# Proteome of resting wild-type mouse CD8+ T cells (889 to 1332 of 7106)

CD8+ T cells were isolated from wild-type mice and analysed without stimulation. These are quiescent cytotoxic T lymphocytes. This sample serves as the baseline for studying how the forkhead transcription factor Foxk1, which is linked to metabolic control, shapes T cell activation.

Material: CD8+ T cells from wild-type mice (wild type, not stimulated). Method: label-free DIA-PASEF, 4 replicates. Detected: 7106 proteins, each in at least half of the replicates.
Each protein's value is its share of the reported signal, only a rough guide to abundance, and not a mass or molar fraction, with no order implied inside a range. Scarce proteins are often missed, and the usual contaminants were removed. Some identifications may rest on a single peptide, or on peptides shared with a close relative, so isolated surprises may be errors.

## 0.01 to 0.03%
gene	protein_name
Aak1	AP2-associated protein kinase 1
Abcf1	ATP-binding cassette sub-family F member 1
Abi1	Abl interactor 1
Abracl	Costars family protein ABRACL
Acaa1a	3-ketoacyl-CoA thiolase A, peroxisomal
Acadm	Medium-chain specific acyl-CoA dehydrogenase, mitochondrial
Acap1	Arf-GAP with coiled-coil, ANK repeat and PH domain-containing protein 1
Acot9	Acyl-coenzyme A thioesterase 9, mitochondrial
Acsf2	Medium-chain acyl-CoA ligase ACSF2, mitochondrial
Acss1	Acetyl-coenzyme A synthetase 2-like, mitochondrial
Adprs	ADP-ribosylhydrolase ARH3
Agap2	ArfGAP with GTPase domain, ankyrin repeat and PH domain 2
Ago2	Protein argonaute-2
Ahcyl2	S-adenosylhomocysteine hydrolase-like 2
Aifm1	Apoptosis-inducing factor 1, mitochondrial
Ak3	GTP:AMP phosphotransferase AK3, mitochondrial
Akap8	A-kinase anchor protein 8
Aldh18a1	Delta-1-pyrroline-5-carboxylate synthase
Aldh4a1	Delta-1-pyrroline-5-carboxylate dehydrogenase, mitochondrial
Ankrd44	Serine/threonine-protein phosphatase 6 regulatory ankyrin repeat subunit B
Ap1b1	AP-1 complex subunit beta-1
Ap2s1	AP-2 complex subunit sigma
Ap3b1	AP-3 complex subunit beta-1
Apbb1ip	Amyloid beta A4 precursor protein-binding family B member 1-interacting protein
Apool	MICOS complex subunit Mic27
Aprt	Adenine phosphoribosyltransferase
Arf4	ADP-ribosylation factor 4
Arglu1	Arginine and glutamate-rich protein 1
Arhgap15	Rho GTPase-activating protein 15
Arhgap4	Rho GTPase activating protein 4
Arpc5l	Actin-related protein 2/3 complex subunit 5-like protein
Arpp19	cAMP-regulated phosphoprotein 19
Atf1	Cyclic AMP-dependent transcription factor ATF-1
Atp1b3	Sodium/potassium-transporting ATPase subunit beta-3
Atp5if1	ATPase inhibitor, mitochondrial
Atp6v1a	V-type proton ATPase catalytic subunit A
Atp6v1b2	V-type proton ATPase subunit B, brain isoform
B4galnt1	Beta-1,4 N-acetylgalactosaminyltransferase 1
Baz1b	Tyrosine-protein kinase BAZ1B
Bcas2	Pre-mRNA-splicing factor SPF27
Bcat2	Branched-chain-amino-acid aminotransferase, mitochondrial
Bclaf1	Bcl-2-associated transcription factor 1
Bdh1	D-beta-hydroxybutyrate dehydrogenase, mitochondrial
Bin1	Bridging integrator 1
Blmh	Bleomycin hydrolase
Bri3bp	BRI3-binding protein
Btf3	Transcription factor BTF3
Bzw1	eIF5-mimic protein 2
Bzw2	eIF5-mimic protein 1
Cad	Multifunctional protein CAD
Calm1/Calm2/Calm3	Calmodulin-1
Calu	Calumenin
Camk2d	Calcium/calmodulin-dependent protein kinase type II subunit delta
Cand1	Cullin-associated NEDD8-dissociated protein 1
Capg	capping protein (Actin filament), Gelsolin-like
Casp8	Caspase-8
Cast	Calpastatin
Ccar1	Cell division cycle and apoptosis regulator protein 1
Ccar2	Cell cycle and apoptosis regulator protein 2
Cd3d	T-cell surface glycoprotein CD3 delta chain
Cd3g	T-cell surface glycoprotein CD3 gamma chain
Cd47	Leukocyte surface antigen CD47
Cdc37	Hsp90 co-chaperone Cdc37
Cdc5l	Cell division cycle 5-like protein
Cdc73	Parafibromin
Cdipt	CDP-diacylglycerol--inositol 3-phosphatidyltransferase
Cdk13	Cyclin-dependent kinase 13
Cdkn1b	Cyclin-dependent kinase inhibitor 1B
Cdv3	Protein CDV3
Chmp1a	Charged multivesicular body protein 1a
Chmp1b2	Charged multivesicular body protein 1B2
Chordc1	Cysteine and histidine-rich domain-containing protein 1
Cirbp	Cold-inducible RNA-binding protein
Cisd1	CDGSH iron-sulfur domain-containing protein 1
Clint1	Clathrin interactor 1
Cnp	2',3'-cyclic-nucleotide 3'-phosphodiesterase
Copa	Coatomer subunit alpha
Copb1	Coatomer subunit beta
Copg1	Coatomer subunit gamma-1
Cox5b	Cytochrome c oxidase subunit 5B, mitochondrial
Cpsf6	Cleavage and polyadenylation specificity factor subunit 6
Crkl	Crk-like protein
Cse1l	Exportin-2
Ctbp1	C-terminal-binding protein 1
Ctcf	Transcriptional repressor CTCF
Ctsa	Lysosomal protective protein
Ctsb	Cathepsin B
Ctsd	Cathepsin D
Ctsz	Cathepsin Z
Cwc15	Spliceosome-associated protein CWC15 homolog
Cyb5b	Cytochrome b5 type B
Cyb5r3	NADH-cytochrome b5 reductase 3
Cyfip2	Cytoplasmic FMR1-interacting protein 2
D8Ertd738e	Leydig cell tumor 10 kDa protein homolog
Dad1	Dolichyl-diphosphooligosaccharide--protein glycosyltransferase subunit DAD1
Dapl1	Death-associated protein-like 1
Ddb1	DNA damage-binding protein 1
Ddrgk1	DDRGK domain-containing protein 1
Ddx18	ATP-dependent RNA helicase DDX18
Ddx19a	ATP-dependent RNA helicase DDX19A
Ddx23	RNA helicase
Ddx3x	ATP-dependent RNA helicase DDX3X
Ddx6	Probable ATP-dependent RNA helicase DDX6
Def6	Differentially expressed in FDCP 6
Denr	Density-regulated protein
Dffa	DNA fragmentation factor subunit alpha
Dgka	Diacylglycerol kinase alpha
Dguok	Deoxyguanosine kinase, mitochondrial
Dhx8	ATP-dependent RNA helicase DHX8
Diablo	Diablo IAP-binding mitochondrial protein
Dnajb1	DnaJ homolog subfamily B member 1
Dnajb11	DnaJ homolog subfamily B member 11
Dnm3	Dynamin-3
Dnpep	Aspartyl aminopeptidase
Dock8	Dedicator of cytokinesis protein 8
Dpp4	Dipeptidyl peptidase 4
Drap1	Dr1-associated corepressor
Dync1h1	Cytoplasmic dynein 1 heavy chain 1
Dynlrb1	Dynein light chain roadblock-type 1
Echdc1	Ethylmalonyl-CoA decarboxylase
Eci1	Enoyl-CoA delta isomerase 1, mitochondrial
Edf1	Endothelial differentiation-related factor 1
Efhd2	EF hand domain containing 2
Ehd1	EH domain-containing protein 1
Eif3j1	Eukaryotic translation initiation factor 3 subunit J-A
Eif3k	Eukaryotic translation initiation factor 3 subunit K
Eif3m	Eukaryotic translation initiation factor 3 subunit M
Eif4a2	Eukaryotic initiation factor 4A-II
Eif4b	Eukaryotic translation initiation factor 4B
Eif4g1	Eukaryotic translation initiation factor 4, gamma 1
Eif5	Eukaryotic translation initiation factor 5
Elob	Elongin-B
Ensa	Alpha-endosulfine
Epsti1	Epithelial-stromal interaction protein 1
Etf1	Eukaryotic peptide chain release factor subunit 1
Exosc2	Exosome complex component RRP4
Exosc5	Exosome complex component RRP46
Exosc6	Exosome complex component MTR3
Exosc9	Exosome complex component RRP45
Fam162a	Protein FAM162A
Farsa	Phenylalanine--tRNA ligase alpha subunit
Farsb	Phenylalanine--tRNA ligase beta subunit
Fasn	Fatty acid synthase
Fip1l1	Pre-mRNA 3'-end-processing factor FIP1
Fkbp5	Peptidyl-prolyl cis-trans isomerase FKBP5
Foxk1	Forkhead box protein K1
Frg1	Protein FRG1
Frk	Tyrosine-protein kinase FRK
Galk1	Galactokinase
Galk2	N-acetylgalactosamine kinase
Gars1	Glycine--tRNA ligase
Gart	Trifunctional purine biosynthetic protein adenosine-3
Gbp7	Guanylate-binding protein 7
Gbp8	Guanylate-binding protein 8
Gdi1	Rab GDP dissociation inhibitor alpha
Gimap8	GTPase IMAP family member 8
Gimap9	GTPase IMAP family member 9
Git2	GIT ArfGAP 2
Glrx5	Glutaredoxin-related protein 5, mitochondrial
Gls	Glutaminase kidney isoform, mitochondrial
Gltp	Glycolipid transfer protein
Glul	Glutamine synthetase
Glyr1	Cytokine-like nuclear factor N-PAC
Gm2a	Ganglioside GM2 activator
Gmps	GMP synthase [glutamine-hydrolyzing]
Gna13	Guanine nucleotide-binding protein subunit alpha-13
Gpx4	Phospholipid hydroperoxide glutathione peroxidase GPX4
Grpel1	GrpE protein homolog 1, mitochondrial
Gvin1	GTPase, very large interferon inducible 1
Hadh	Hydroxyacyl-coenzyme A dehydrogenase, mitochondrial
Hars1	Histidine--tRNA ligase, cytoplasmic
Hdac2	Histone deacetylase 2
Hdgfl3	Hepatoma-derived growth factor-related protein 3
Hdhd5	Haloacid dehalogenase-like hydrolase domain-containing 5
Hexb	Beta-hexosaminidase subunit beta
Hnrnph2	Heterogeneous nuclear ribonucleoprotein H2
Hnrnpll	Heterogeneous nuclear ribonucleoprotein L-like
Hsd17b10	17beta-hydroxysteroid dehydrogenase type 10/short chain L-3-hydroxyacyl-CoA dehydrogenase
Hsph1	Heat shock protein 105 kDa
Idh3g	Isocitrate dehydrogenase [NAD] subunit gamma 1, mitochondrial
Ifit1	Antiviral innate immune response effector IFIT1
Ikzf3	Zinc finger protein Aiolos
Impdh2	Inosine-5'-monophosphate dehydrogenase 2
Inpp1	Inositol polyphosphate 1-phosphatase
Ipo5	Importin-5
Irgm1	Immunity-related GTPase family M protein 1
Isca2	Iron-sulfur cluster assembly 2 homolog, mitochondrial
Isoc1	Isochorismatase domain-containing protein 1
Isoc2a	Isochorismatase domain-containing protein 2A
Ist1	IST1 homolog
Itgal	Integrin alpha-L
Ivd	Isovaleryl-CoA dehydrogenase, mitochondrial
Kcnab2	Voltage-gated potassium channel subunit beta-2
Kif2a	Kinesin-like protein KIF2A
Kmt2d	Histone-lysine N-methyltransferase 2D
Kpna4	Importin subunit alpha-3
Ldhb	L-lactate dehydrogenase B chain
Lmna	Prelamin-A/C
Lnpep	Leucyl-cystinyl aminopeptidase
Lrch4	Leucine-rich repeat and calponin homology domain-containing protein 4
Lrrc47	Leucine-rich repeat-containing protein 47
Lrrc59	Leucine-rich repeat-containing protein 59
Lsm14a	Protein LSM14 homolog A
Lsm2	U6 snRNA-associated Sm-like protein LSm2
Luc7l3	Luc7-like protein 3
M6pr	Cation-dependent mannose-6-phosphate receptor
Manba	Beta-mannosidase
Map2k1	Dual specificity mitogen-activated protein kinase kinase 1
Map2k2	Dual specificity mitogen-activated protein kinase kinase 2
Map4	Microtubule-associated protein 4
Mcm2	DNA replication licensing factor MCM2
Mcm3	DNA replication licensing factor MCM3
Mcm5	DNA replication licensing factor MCM5
Mcm6	DNA replication licensing factor MCM6
Mcm7	DNA replication licensing factor MCM7
Mcts1	Malignant T-cell-amplified sequence 1
Mdp1	Magnesium-dependent phosphatase 1
Mfap1a/Mfap1b	Microfibrillar-associated protein 1A
Mical1	[F-actin]-monooxygenase MICAL1
Mob1b	MOB kinase activator 1B
Mob3a	MOB kinase activator 3A
Mrto4	mRNA turnover protein 4 homolog
mt-Co3	Cytochrome c oxidase subunit 3
Mtap	S-methyl-5'-thioadenosine phosphorylase
Mtarc2	Mitochondrial amidoxime reducing component 2
Mtch2	Mitochondrial carrier homolog 2
Mtrex	Exosome RNA helicase MTR4
Myh14	Myosin-14
Myl11	Myosin regulatory light chain 11
Nae1	NEDD8-activating enzyme E1 regulatory subunit
Napa	Alpha-soluble NSF attachment protein
Nars1	Asparagine--tRNA ligase, cytoplasmic
Naxe	NAD(P)H-hydrate epimerase
Ncbp1	Nuclear cap-binding protein subunit 1
Nckap1l	Nck-associated protein 1-like
Ncor1	Nuclear receptor co-repressor 1
Ndufa10	NADH dehydrogenase [ubiquinone] 1 alpha subcomplex subunit 10, mitochondrial
Ndufa12	NADH dehydrogenase [ubiquinone] 1 alpha subcomplex subunit 12
Ndufa5	NADH dehydrogenase [ubiquinone] 1 alpha subcomplex subunit 5
Ndufa6	NADH dehydrogenase [ubiquinone] 1 alpha subcomplex subunit 6
Ndufa7	NADH dehydrogenase [ubiquinone] 1 alpha subcomplex subunit 7
Ndufa8	NADH dehydrogenase [ubiquinone] 1 alpha subcomplex subunit 8
Ndufa9	NADH dehydrogenase [ubiquinone] 1 alpha subcomplex subunit 9, mitochondrial
Ndufb10	NADH dehydrogenase [ubiquinone] 1 beta subcomplex subunit 10
Ndufb3	NADH dehydrogenase [ubiquinone] 1 beta subcomplex subunit 3
Ndufb7	NADH dehydrogenase [ubiquinone] 1 beta subcomplex subunit 7
Ndufb9	NADH dehydrogenase [ubiquinone] 1 beta subcomplex subunit 9
Ndufs5	NADH dehydrogenase [ubiquinone] iron-sulfur protein 5
Ndufs6	NADH dehydrogenase [ubiquinone] iron-sulfur protein 6, mitochondrial
Ndufs8	NADH dehydrogenase [ubiquinone] iron-sulfur protein 8, mitochondrial
Nfkb1	Nuclear factor NF-kappa-B p105 subunit
Nipsnap3b	Protein NipSnap homolog 3B
Nolc1	Nucleolar and coiled-body phosphoprotein 1
Nop10	H/ACA ribonucleoprotein complex subunit 3
Nop2	NOP2 nucleolar protein
Npepl1	Probable aminopeptidase NPEPL1
Npm3	Nucleoplasmin-3
Nsf	Vesicle-fusing ATPase
Nsun2	RNA cytosine C(5)-methyltransferase NSUN2
Nucks1	Nuclear ubiquitous casein and cyclin-dependent kinase substrate 1
Nudc	Nuclear migration protein nudC
Nup153	Nuclear pore complex protein Nup153
Nup155	Nuclear pore complex protein Nup155
Nup205	Nucleoporin 205
Nup35	Nucleoporin NUP35
Nup54	Nuclear pore complex protein Nup54
Nup93	Nuclear pore complex protein Nup93
Nxf1	Nuclear RNA export factor 1
Pabpc4	Polyadenylate-binding protein
Pafah1b2	Platelet-activating factor acetylhydrolase IB subunit alpha2
Parp3	Protein mono-ADP-ribosyltransferase PARP3
Pcnp	PEST proteolytic signal-containing nuclear protein
Pdap1	28 kDa heat- and acid-stable phosphoprotein
Pdcd6	Programmed cell death protein 6
Pdia6	Protein disulfide-isomerase A6
Pdlim2	PDZ and LIM domain protein 2
Pepd	Xaa-Pro dipeptidase
Pes1	Pescadillo homolog
Pgls	6-phosphogluconolactonase
Pgm1	Phosphoglucomutase-1
Phpt1	14 kDa phosphohistidine phosphatase
Pin4	Peptidyl-prolyl cis-trans isomerase NIMA-interacting 4
Pip4k2a	Phosphatidylinositol 5-phosphate 4-kinase type-2 alpha
Plaa	Phospholipase A-2-activating protein
Plac8	Placenta-specific gene 8 protein
Plec	Plectin
Pmm2	Phosphomannomutase 2
Pnkp	Polynucleotide kinase 3'- phosphatase
Pnn	Pinin
Poldip3	Polymerase delta-interacting protein 3
Polr2a	DNA-directed RNA polymerase II subunit RPB1
Polr2b	DNA-directed RNA polymerase II subunit RPB2
Polr2c	DNA-directed RNA polymerase II subunit RPB3
Polr2h	DNA-directed RNA polymerases I, II, and III subunit RPABC3
Ppa2	Inorganic pyrophosphatase 2, mitochondrial
Ppif	Peptidyl-prolyl cis-trans isomerase F, mitochondrial
Ppil1	Peptidyl-prolyl cis-trans isomerase-like 1
Ppp1r12a	Protein phosphatase 1 regulatory subunit 12A
Ppp2r2a	Serine/threonine-protein phosphatase 2A 55 kDa regulatory subunit B alpha isoform
Ppp6r1	Serine/threonine-protein phosphatase 6 regulatory subunit 1
Pqbp1	Polyglutamine-binding protein 1
Prkca	Protein kinase C
Prkcb	Protein kinase C beta type
Prkd2	Serine/threonine-protein kinase D2
Prpf31	U4/U6 small nuclear ribonucleoprotein Prp31
Prpf4	U4/U6 small nuclear ribonucleoprotein Prp4
Prpf40a	Pre-mRNA-processing factor 40 homolog A
Prpf6	Pre-mRNA-processing factor 6
Prps1	Ribose-phosphate pyrophosphokinase 1
Prps1l1	ribose-phosphate diphosphokinase
Prpsap2	Phosphoribosyl pyrophosphate synthase-associated protein 2
Psmb6	Proteasome subunit beta type-6
Psmc3	26S proteasome regulatory subunit 6A
Psmc4	26S proteasome regulatory subunit 6B
Psmc6	26S proteasome regulatory subunit 10B
Psmd1	26S proteasome non-ATPase regulatory subunit 1
Psmd12	26S proteasome non-ATPase regulatory subunit 12
Psmd14	26S proteasome non-ATPase regulatory subunit 14
Psmd5	26S proteasome non-ATPase regulatory subunit 5
Psmd7	26S proteasome non-ATPase regulatory subunit 7
Psmd8	26S proteasome non-ATPase regulatory subunit 8
Pspc1	Paraspeckle component 1
Ptpa	Serine/threonine-protein phosphatase 2A activator
Ptpn1	Tyrosine-protein phosphatase non-receptor type 1
Puf60	Poly(U)-binding-splicing factor PUF60
Purb	Transcriptional regulator protein Pur-beta
Pycr2	Pyrroline-5-carboxylate reductase 2
Pycr3	Pyrroline-5-carboxylate reductase 3
QNG1	Queuosine 5'-phosphate N-glycosylase/hydrolase
Rab10	Ras-related protein Rab-10
Rab1a	Ras-related protein Rab-1A
Rab21	Ras-related protein Rab-21
Rab35	Ras-related protein Rab-35
Rbm22	Pre-mRNA-splicing factor RBM22
Rbm42	RNA-binding protein 42
Rbm4b	RNA-binding protein 4B
Rbx1	E3 ubiquitin-protein ligase RBX1
Rer1	Protein RER1
Rgs10	Regulator of G-protein signaling 10
Riox2	Ribosomal oxygenase 2
Ripor2	Rho family-interacting cell polarization regulator 2
Rnh1	Ribonuclease inhibitor
Rnmt	mRNA cap guanine-N(7) methyltransferase
Rpa1	Replication protein A 70 kDa DNA-binding subunit
Rpa2	Replication protein A 32 kDa subunit
Rpl23	Large ribosomal subunit protein uL14
Rrp12	RRP12-like protein
RtcA	RNA 3'-terminal phosphate cyclase
Rtn3	Reticulon-3
RTRAF	RNA transcription, translation and transport factor protein
Runx3	Runt-related transcription factor 3
Sacm1l	Phosphatidylinositol-3-phosphatase SAC1
Samm50	Sorting and assembly machinery component 50 homolog
Sap18b	Histone deacetylase complex subunit SAP18
Sash3	SAM and SH3 domain-containing protein 3
Satb1	DNA-binding protein SATB1
Sbds	Ribosome maturation protein SBDS
Sdhc	Succinate dehydrogenase cytochrome b560 subunit, mitochondrial
Sec24c	Sec24 related gene family, member C (S. cerevisiae)
Sephs1	Selenide, water dikinase 1
Septin2	Septin-2
Septin6	Septin-6
Serpinb1a	Leukocyte elastase inhibitor A
Sf3b5	Splicing factor 3B subunit 5
Sh2d1a	SH2 domain-containing protein 1A
Sh3pxd2a	SH3 and PX domain-containing protein 2A
Shmt1	Serine hydroxymethyltransferase, cytosolic
Slfn1	Schlafen family member 1
Sltm	SAFB-like transcription modulator
Smarcd2	SWI/SNF-related matrix-associated actin-dependent regulator of chromatin subfamily D member 2
Smc1a	Structural maintenance of chromosomes protein 1A
Smc3	Structural maintenance of chromosomes protein 3
Smchd1	Structural maintenance of chromosomes flexible hinge domain-containing protein 1
Snrnp40	U5 small nuclear ribonucleoprotein 40 kDa protein
Snrpe	Small nuclear ribonucleoprotein E
Snw1	SNW domain-containing protein 1
Snx12	Sorting nexin 12
Snx2	Sorting nexin-2
Spr	Sepiapterin reductase
Srpk1	SRSF protein kinase 1
Stat3	Signal transducer and activator of transcription 3
Stat6	Signal transducer and transcription activator 6
Stk24	Serine/threonine-protein kinase 24
Stk38	Serine/threonine-protein kinase 38
Stoml2	Stomatin-like protein 2, mitochondrial
Strn	Striatin
Stt3a	Dolichyl-diphosphooligosaccharide--protein glycosyltransferase subunit STT3A
Sucla2	Succinate--CoA ligase [ADP-forming] subunit beta, mitochondrial
Sumo3	Small ubiquitin-related modifier 3
Tbca	Tubulin-specific chaperone A
Tcf7	Transcription factor 7, T cell specific
Tdrp	Testis development-related protein
Tecr	Very-long-chain enoyl-CoA reductase
Tes	Testin
Themis	Protein THEMIS
Thop1	Thimet oligopeptidase
Tmed10	Transmembrane emp24 domain-containing protein 10
Tmed5	Transmembrane emp24 domain-containing protein 5
Tmed7	Transmembrane p24 trafficking protein 7
Tmem43	Transmembrane protein 43
Tmsb15l	Thymosin beta 15b like
Tnnt3	Troponin T, fast skeletal muscle
Tomm20	Mitochondrial import receptor subunit TOM20 homolog
Tomm40	Mitochondrial import receptor subunit TOM40 homolog
Top1	DNA topoisomerase 1
Tor1aip1	Torsin-1A-interacting protein 1
Tpp1	Tripeptidyl-peptidase 1
Trbv12-1	T cell receptor beta, variable 12-1
Trim34a	E3 ubiquitin-protein ligase TRIM34A
Trmt112	Multifunctional methyltransferase subunit TRM112-like protein
Trnt1	CCA tRNA nucleotidyltransferase 1, mitochondrial
Tsnax	Translin-associated protein X
Tspo	Translocator protein
Ttc38	Tetratricopeptide repeat protein 38
Ttll12	Tubulin--tyrosine ligase-like protein 12
Tut7	Terminal uridylyltransferase 7
Txnrd1	Thioredoxin reductase 1, cytoplasmic
U2surp	U2 snRNP-associated SURP motif-containing protein
Uba6	Ubiquitin-like modifier-activating enzyme 6
Uba7	Ubiquitin-like modifier-activating enzyme 7
Ube2m	NEDD8-conjugating enzyme Ubc12
Ube2v1	Ubiquitin-conjugating enzyme E2 variant 1
Ubqln2	Ubiquilin-2
Ubxn1	UBX domain-containing protein 1
Ubxn7	UBX domain-containing protein 7
Uchl3	Ubiquitin carboxyl-terminal hydrolase isozyme L3
Uchl5	Ubiquitin carboxyl-terminal hydrolase isozyme L5
Uqcrq	Cytochrome b-c1 complex subunit 8
Usp14	Ubiquitin carboxyl-terminal hydrolase 14
Usp39	Ubiquitin carboxyl-terminal hydrolase 39
Usp7	Ubiquitin carboxyl-terminal hydrolase 7
Vapb	Vesicle-associated membrane protein-associated protein B
Vbp1	Prefoldin subunit 3
Vps29	Vacuolar protein sorting-associated protein 29
Vps35	Vacuolar protein sorting-associated protein 35
Vrk3	Serine/threonine-protein kinase VRK3
Vsir	V-type immunoglobulin domain-containing suppressor of T-cell activation
Vwa5a	von Willebrand factor A domain-containing protein 5A
Wars1	Tryptophan--tRNA ligase, cytoplasmic
Wdr43	WD repeat-containing protein 43
Wdr5	WD repeat-containing protein 5
Wdr82	WD repeat-containing protein 82
Xrcc5	X-ray repair cross-complementing protein 5
Yy1	Transcriptional repressor protein YY1